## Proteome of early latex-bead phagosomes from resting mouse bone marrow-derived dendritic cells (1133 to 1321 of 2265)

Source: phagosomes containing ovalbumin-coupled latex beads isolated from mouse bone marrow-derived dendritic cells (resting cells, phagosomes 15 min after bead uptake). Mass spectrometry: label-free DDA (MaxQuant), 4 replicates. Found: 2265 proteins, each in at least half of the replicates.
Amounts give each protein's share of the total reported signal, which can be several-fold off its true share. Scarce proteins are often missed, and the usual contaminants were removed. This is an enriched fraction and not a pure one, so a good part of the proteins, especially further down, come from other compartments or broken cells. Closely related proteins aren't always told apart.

| symbol | protein | abundance (ppm) | found in | usual location |
| --- | --- | --- | --- | --- |
| Vdac3 | Non-selective voltage-gated ion channel VDAC3 | 48 | 4/4 | mitochondrion and membrane |
| Mboat7 | Membrane-bound acylglycerophosphatidylinositol O-acyltransferase MBOAT7 | 47 | 3/4 | endoplasmic reticulum |
| Washc1 | WASH complex subunit 1 | 47 | 4/4 | early endosome membrane and recycling endosome membrane |
| Skap2 | Src kinase-associated phosphoprotein 2 | 47 | 4/4 | cytoplasm |
| Ncbp3 | Nuclear cap-binding protein subunit 3 | 47 | 4/4 | nucleus and cytoplasm |
| Klc2 | Kinesin light chain 2 | 47 | 3/4 |  |
| Smarcc2 | SWI/SNF complex subunit SMARCC2 | 47 | 3/4 | nucleus |
| Rps15a | 40S ribosomal protein S15a | 47 | 3/4 |  |
| Vmp1 | Vacuole membrane protein 1 | 47 | 4/4 | endoplasmic reticulum and cell membrane |
| Lgmn | Legumain | 47 | 3/4 | lysosome |
| Frmd8 | FERM domain-containing protein 8 | 47 | 4/4 | cytoplasm and cytosol |
| Mta2 | Metastasis-associated protein MTA2 | 47 | 3/4 | nucleus |
| Tecpr1 | Tectonin beta-propeller repeat-containing protein 1 | 47 | 2/4 | cytoplasmic vesicle and autophagosome membrane |
| Sav1 | Protein salvador homolog 1 | 47 | 3/4 | nucleus and cytoplasm |
| Stxbp2 | Syntaxin-binding protein 2 | 47 | 4/4 |  |
| Spns1 | Protein spinster homolog 1 | 46 | 4/4 |  |
| Mmp12 | Macrophage metalloelastase | 46 | 4/4 | secreted and extracellular space |
| Sel1l | Protein sel-1 homolog 1 | 46 | 4/4 | endoplasmic reticulum |
| Tubb6 | Tubulin beta-6 chain | 45 | 4/4 | cytoplasm and cytoskeleton |
| Ccar1 | Cell division cycle and apoptosis regulator protein 1 | 45 | 3/4 | cytoplasm and perinuclear region |
| Erbin | Erbin | 45 | 3/4 | cell junction and hemidesmosome |
| Man2b2 | Epididymis-specific alpha-mannosidase | 45 | 3/4 |  |
| Aaas | Aladin | 45 | 4/4 | nucleus and nuclear pore complex |
| Eml4 | Echinoderm microtubule-associated protein-like 4 | 45 | 3/4 |  |
| Rab3d | Ras-related protein Rab-3D | 45 | 4/4 | cell membrane |
| Wwp2 | NEDD4-like E3 ubiquitin-protein ligase WWP2 | 45 | 4/4 | nucleus |
| Asap1 | Arf-GAP with SH3 domain, ANK repeat and PH domain-containing protein 1 | 45 | 3/4 |  |
| Ppp6r1 | Serine/threonine-protein phosphatase 6 regulatory subunit 1 | 45 | 4/4 | cytoplasm |
| Btf3 | Transcription factor BTF3 | 45 | 3/4 | cytoplasm and nucleus |
| Macf1 | Microtubule-actin cross-linking factor 1 | 45 | 4/4 |  |
| Snrnp200 | U5 small nuclear ribonucleoprotein 200 kDa helicase | 45 | 3/4 | nucleus |
| Sugp1 | SURP and G-patch domain-containing protein 1 | 44 | 4/4 | nucleus |
| Ep300 | Histone acetyltransferase p300 | 44 | 3/4 | cytoplasm and nucleus |
| Sort1 | Sortilin | 44 | 4/4 | Golgi and endosome membrane |
| Praf2 | PRA1 family protein 2 | 44 | 3/4 | endosome membrane |
| Vps33a | Vacuolar protein sorting-associated protein 33A | 44 | 2/4 | cytoplasmic vesicle and late endosome membrane |
| Psmc3 | 26S protease regulatory subunit 6A | 44 | 4/4 |  |
| Mark2 | Serine/threonine-protein kinase MARK2 | 44 | 3/4 | cell membrane and lateral cell membrane |
| Pnkd | Probable thioesterase PNKD | 44 | 4/4 | cell membrane and mitochondrion |
| Ifngr1 | Interferon gamma receptor 1 | 43 | 3/4 | cell membrane |
| Csk | Tyrosine-protein kinase CSK | 43 | 3/4 | cytoplasm and cell membrane |
| mt-Co2 | Cytochrome c oxidase subunit 2 | 43 | 3/4 |  |
| Ccdc93 | Coiled-coil domain-containing protein 93 | 43 | 3/4 | early endosome |
| Lrmp | Lymphoid-restricted membrane protein | 43 | 4/4 |  |
| Ptpn12 | Tyrosine-protein phosphatase non-receptor type 12 | 43 | 4/4 | cytoplasm and cell junction |
| Larp4 | La-related protein 4 | 43 | 2/4 |  |
| Stx6 | Syntaxin-6 | 43 | 2/4 | Golgi and recycling endosome membrane |
| Mocs3 | Adenylyltransferase and sulfurtransferase MOCS3 | 43 | 2/4 | cytoplasm and cytosol |
| Arcn1 | Coatomer subunit delta | 43 | 3/4 | cytoplasm and Golgi |
| Milr1 | Allergin-1 | 43 | 3/4 |  |
| Septin11 | Septin-11 | 43 | 4/4 | cytoplasm and cytoskeleton |
| Cpsf7 | Cleavage and polyadenylation specificity factor subunit 7 | 43 | 4/4 | nucleus and cytoplasm |
| Cd36 | Platelet glycoprotein 4 | 43 | 3/4 | cell membrane and apical cell membrane |
| Psen2 | Presenilin-2 | 42 | 3/4 | endoplasmic reticulum and Golgi |
| Erap1 | Endoplasmic reticulum aminopeptidase 1 | 42 | 3/4 | endoplasmic reticulum |
| Emc4 | ER membrane protein complex subunit 4 | 42 | 4/4 | endoplasmic reticulum |
| Cnot2 | CCR4-NOT transcription complex subunit 2 | 42 | 3/4 | cytoplasm and nucleus |
| Apool | Apolipoprotein O-like | 42 | 4/4 |  |
| Pvr | Poliovirus receptor | 42 | 3/4 |  |
| Stk3 | Serine/threonine-protein kinase 3 | 42 | 4/4 | cytoplasm and nucleus |
| Trim28 | Transcription intermediary factor 1-beta | 42 | 4/4 | nucleus |
| Hsdl2 | Hydroxysteroid dehydrogenase-like protein 2 | 42 | 4/4 | peroxisome and mitochondrion |
| Jmy | Junction-mediating and -regulatory protein | 42 | 2/4 | nucleus and cytoplasmic vesicle |
| Fes | Tyrosine-protein kinase Fes/Fps | 42 | 3/4 | cytoplasm and cytosol |
| Ksr1 | Kinase suppressor of Ras 1 | 42 | 4/4 | cytoplasm and membrane |
| Ptafr | Platelet-activating factor receptor | 42 | 4/4 | cell membrane |
| Mical1 | [F-actin]-monooxygenase MICAL1 | 42 | 4/4 | cytoplasm and cytoskeleton |
| Map1s | Microtubule-associated protein 1S | 41 | 4/4 | nucleus and cytoplasm |
| Nsfl1c | NSFL1 cofactor p47 | 41 | 4/4 | nucleus and Golgi |
| Il1rn | Interleukin-1 receptor antagonist protein | 41 | 2/4 | secreted and cytoplasm |
| Fmr1 | Fragile X messenger ribonucleoprotein 1 | 41 | 4/4 | cytoplasm and cytoplasmic ribonucleoprotein granule |
| Cnot3 | CCR4-NOT transcription complex subunit 3 | 41 | 4/4 | nucleus and cytoplasm |
| U2af2 | Splicing factor U2AF 65 kDa subunit | 41 | 2/4 | nucleus |
| Slc27a4 | Long-chain fatty acid transport protein 4 | 40 | 3/4 | endoplasmic reticulum |
| Itgb3 | Integrin beta-3 | 40 | 3/4 | cell membrane and cell projection |
| Dnajb12 | DnaJ homolog subfamily B member 12 | 40 | 4/4 |  |
| Timm44 | Mitochondrial import inner membrane translocase subunit TIM44 | 40 | 2/4 | mitochondrion |
| Ufl1 | E3 UFM1-protein ligase 1 | 40 | 3/4 | endoplasmic reticulum and cytoplasm |
| Tbc1d2 | TBC1 domain family member 2A | 40 | 3/4 | cytoplasm and cytoplasmic vesicle |
| Ear2 | Eosinophil cationic protein 2 | 40 | 3/4 | cytoplasmic granule |
| Mavs | Mitochondrial antiviral-signaling protein | 40 | 4/4 | mitochondrion and peroxisome |
| Atp9b | Probable phospholipid-transporting ATPase IIB | 40 | 3/4 |  |
| Map4k4 | Mitogen-activated protein kinase kinase kinase kinase 4 | 40 | 4/4 | cytoplasm |
| Nsun2 | tRNA (cytosine(34)-C(5))-methyltransferase | 40 | 3/4 |  |
| Bak1 | Bak1 protein | 40 | 4/4 |  |
| Nherf1 | Na(+)/H(+) exchange regulatory cofactor NHE-RF1 | 40 | 3/4 | cytoplasm and apical cell membrane |
| Zdhhc20 | Palmitoyltransferase ZDHHC20 | 40 | 4/4 | Golgi and cell membrane |
| Pacsin2 | Protein kinase C and casein kinase substrate in neurons protein 2 | 40 | 3/4 | cytoplasm and cytoskeleton |
| Abr | Active breakpoint cluster region-related protein | 40 | 3/4 |  |
| Dnm1l | Dynamin-1-like protein | 39 | 4/4 | cytoplasm and cytosol |
| Pdcd2 | Programmed cell death protein 2 | 39 | 3/4 | nucleus |
| Rnh1 | Ribonuclease inhibitor | 39 | 3/4 | cytoplasm and nucleus |
| Tmem115 | Transmembrane protein 115 | 39 | 3/4 | Golgi |
| Clcc1 | Chloride channel CLIC-like protein 1 | 39 | 4/4 | endoplasmic reticulum |
| Wdr46 | WD repeat-containing protein 46 | 39 | 3/4 | nucleus and nucleolus |
| Dazap1 | DAZ-associated protein 1 | 38 | 4/4 | cytoplasm and nucleus |
| Hspg2 | Basement membrane-specific heparan sulfate proteoglycan core protein | 38 | 4/4 |  |
| Tmem38b | Trimeric intracellular cation channel type B | 38 | 4/4 | endoplasmic reticulum |
| Atp5f1d | ATP synthase F(1) complex subunit delta, mitochondrial | 38 | 4/4 | mitochondrion |
| Ostm1 | Osteopetrosis-associated transmembrane protein 1 | 38 | 4/4 | lysosome |
| Pkn1 | Serine/threonine-protein kinase N1 | 38 | 4/4 | cytoplasm and nucleus |
| Usp8 | Ubiquitin carboxyl-terminal hydrolase 8 | 38 | 4/4 | cytoplasm and nucleus |
| Ap1m1 | AP-1 complex subunit mu-1 | 38 | 3/4 | Golgi and cytoplasmic vesicle |
| Arpc3 | Actin-related protein 2/3 complex subunit 3 | 38 | 2/4 | cytoplasm and cytoskeleton |
| Rilpl2 | RILP-like protein 2 | 38 | 2/4 | cytoplasm and cytosol |
| Hexa | Beta-hexosaminidase subunit alpha | 37 | 3/4 | lysosome |
| Shmt2 | Serine hydroxymethyltransferase, mitochondrial | 37 | 3/4 | mitochondrion and cytoplasm |
| Vps39 | Vam6/Vps39-like protein | 37 | 3/4 | cytoplasm and lysosome |
| H2-Eb1 | H-2 class II histocompatibility antigen, I-A beta chain | 37 | 3/4 |  |
| Gmfb | Glia maturation factor beta | 37 | 2/4 |  |
| Akap13 | A-kinase anchor protein 13 | 37 | 4/4 | cytoplasm and cytosol |
| Rab21 | Ras-related protein Rab-21 | 37 | 4/4 | endoplasmic reticulum and Golgi |
| Nxf1 | Nuclear RNA export factor 1 | 37 | 3/4 | nucleus and nucleoplasm |
| Alox5ap | Arachidonate 5-lipoxygenase-activating protein | 37 | 2/4 | nucleus and endoplasmic reticulum |
| Lamp2 | Lysosome-associated membrane glycoprotein 2 | 37 | 4/4 | lysosome and endosome membrane |
| Fam241a | Uncharacterized protein FAM241A | 36 | 3/4 | membrane |
| Ran | GTP-binding nuclear protein Ran | 36 | 4/4 | nucleus and cytoplasm |
| Dhx29 | ATP-dependent RNA helicase DHX29 | 36 | 4/4 | cytoplasm |
| Prrc2a | Protein PRRC2A | 36 | 4/4 | cytoplasm and nucleus |
| Slc4a7 | Anion exchange protein | 36 | 4/4 |  |
| Rap1b | Ras-related protein Rap-1b | 36 | 3/4 | cell membrane and cytoplasm |
| 2310022A10Rik | Protein 2310022A10Rik | 36 | 3/4 |  |
| Abcd3 | ATP-binding cassette sub-family D member 3 | 36 | 2/4 | peroxisome |
| Dstn | Destrin | 36 | 3/4 |  |
| Decr1 | 2,4-dienoyl-CoA reductase [(3E)-enoyl-CoA-producing], mitochondrial | 36 | 3/4 | mitochondrion |
| Tarm1 | T-cell-interacting, activating receptor on myeloid cells protein 1 | 36 | 2/4 | cell membrane |
| Igsf8 | Immunoglobulin superfamily member 8 | 35 | 3/4 |  |
| Clcn7 | H(+)/Cl(-) exchange transporter 7 | 35 | 3/4 | lysosome |
| Gak | Cyclin-G-associated kinase | 35 | 3/4 | cytoplasm and perinuclear region |
| Gramd1b | Protein Aster-B | 35 | 4/4 | endoplasmic reticulum and cell membrane |
| Pstpip1 | Proline-serine-threonine phosphatase-interacting protein 1 | 35 | 3/4 | cytoplasm and perinuclear region |
| Atic | Bifunctional purine biosynthesis protein ATIC | 35 | 3/4 | cytoplasm and cytosol |
| Meak7 | MTOR-associated protein MEAK7 | 35 | 3/4 | membrane and cytoplasm |
| Gatad2a | Transcriptional repressor p66 alpha | 35 | 3/4 | nucleus and chromosome |
| Rp2 | Protein XRP2 | 35 | 2/4 | cell membrane and cell projection |
| Ncor1 | Nuclear receptor co-repressor 1, isoform CRA_a | 35 | 4/4 |  |
| Rock1 | Rho-associated protein kinase 1 | 35 | 3/4 | cytoplasm and cytoskeleton |
| Tpcn1 | Two pore calcium channel protein 1 | 35 | 4/4 | lysosome and endosome membrane |
| Snx12 | Sorting nexin 12, isoform CRA_c | 35 | 3/4 |  |
| Farsb | Phenylalanine--tRNA ligase beta subunit | 35 | 3/4 | cytoplasm |
| Myl1 | Myosin light chain 1/3, skeletal muscle isoform | 35 | 2/4 |  |
| Twf2 | Twinfilin-2 | 34 | 3/4 | cytoplasm and cytoskeleton |
| Tmem245 | Transmembrane protein 245 | 34 | 3/4 | membrane |
| Cyrib | CYFIP-related Rac1 interactor B | 34 | 3/4 | membrane and mitochondrion |
| Luc7l2 | Putative RNA-binding protein Luc7-like 2 | 34 | 3/4 | nucleus and nucleoplasm |
| Eif5b | Eukaryotic translation initiation factor 5B | 34 | 4/4 | cytoplasm |
| Fam174a | Membrane protein FAM174A | 34 | 3/4 | membrane |
| Saraf | Store-operated calcium entry-associated regulatory factor | 34 | 3/4 | endoplasmic reticulum |
| Araf | Serine/threonine-protein kinase A-Raf | 34 | 3/4 |  |
| Clic4 | Chloride intracellular channel protein 4 | 34 | 2/4 | cytoplasm and cytoskeleton |
| Slc39a7 | Zinc transporter SLC39A7 | 34 | 2/4 | endoplasmic reticulum and Golgi |
| Rgs19 | GAIP/RGS19 short isoform | 34 | 3/4 |  |
| Strip1 | Striatin-interacting protein 1 | 34 | 4/4 | cytoplasm |
| Cept1 | Choline/ethanolaminephosphotransferase 1 | 34 | 2/4 |  |
| Bpnt2 | Golgi-resident adenosine 3',5'-bisphosphate 3'-phosphatase | 34 | 2/4 | Golgi |
| Srsf4 | Serine/arginine-rich-splicing factor 4 | 34 | 4/4 |  |
| Wfs1 | Wolframin | 34 | 2/4 |  |
| Pdha1 | Pyruvate dehydrogenase E1 component subunit alpha, somatic form, mitochondrial | 33 | 4/4 | mitochondrion |
| Nrp2 | Neuropilin-2 | 33 | 3/4 | membrane |
| Mbnl1 | Muscleblind-like protein 1 | 33 | 3/4 | nucleus and cytoplasm |
| Nap1l4 | Nucleosome assembly protein 1-like 4 | 33 | 3/4 | nucleus and cytoplasm |
| Tmx3 | Protein disulfide-isomerase TMX3 | 33 | 4/4 | endoplasmic reticulum |
| Ndufs1 | NADH-ubiquinone oxidoreductase 75 kDa subunit, mitochondrial | 33 | 3/4 | mitochondrion |
| Pex11b | Peroxisomal membrane protein 11B | 33 | 2/4 | peroxisome |
| Ldah | Lipid droplet-associated hydrolase | 33 | 3/4 | lipid droplet and endoplasmic reticulum |
| Mllt4 | Afadin | 33 | 3/4 |  |
| Ap3s1 | AP-3 complex subunit sigma-1 | 33 | 3/4 | Golgi and cytoplasmic vesicle membrane |
| Taok3 | Serine/threonine-protein kinase TAO3 | 33 | 2/4 | cytoplasm and cell membrane |
| Stau1 | Double-stranded RNA-binding protein Staufen homolog 1 | 33 | 3/4 |  |
| Scaf11 | Protein Scaf11 | 33 | 2/4 |  |
| Ruvbl1 | RuvB-like 1 | 33 | 3/4 | nucleus and nucleoplasm |
| Ssbp1 | Single-stranded DNA-binding protein | 33 | 4/4 |  |
| Rbm22 | Pre-mRNA-splicing factor RBM22 | 33 | 3/4 | nucleus and cytoplasm |
| Csnk1a1 | Casein kinase I isoform alpha | 33 | 4/4 |  |
| Dctn1 | Dynactin subunit 1 | 32 | 4/4 |  |
| Nhsl3 | NHS-like protein 3 | 32 | 4/4 |  |
| Gdi2 | Rab GDP dissociation inhibitor beta | 32 | 3/4 | cytoplasm and membrane |
| Atp6ap1 | ATPase, H+ transporting, lysosomal accessory protein | 32 | 3/4 |  |
| Wnk1 | Serine/threonine-protein kinase WNK1 | 32 | 3/4 | cytoplasm and nucleus |
| Hk2 | Hexokinase-2 | 32 | 2/4 |  |
| Mrpl14 | Large ribosomal subunit protein uL14m | 32 | 4/4 | mitochondrion |
| C1qb | Complement C1q subcomponent subunit B | 32 | 4/4 | secreted and cell surface |
| P2ry14 | P2Y purinoceptor 14 | 31 | 3/4 | cell membrane |
| Bri3 | Brain protein I3 | 31 | 2/4 |  |
| Lat2 | Linker for activation of T-cells family member 2 | 31 | 3/4 | cell membrane |
| Larp4b | La-related protein 4B | 31 | 4/4 | cytoplasm and cytosol |
| Yme1l1 | ATP-dependent zinc metalloprotease YME1L1 | 31 | 3/4 | mitochondrion |
| Yif1b | Protein YIF1B | 31 | 3/4 |  |
| Ssr4 | Translocon-associated protein subunit delta | 31 | 2/4 | endoplasmic reticulum |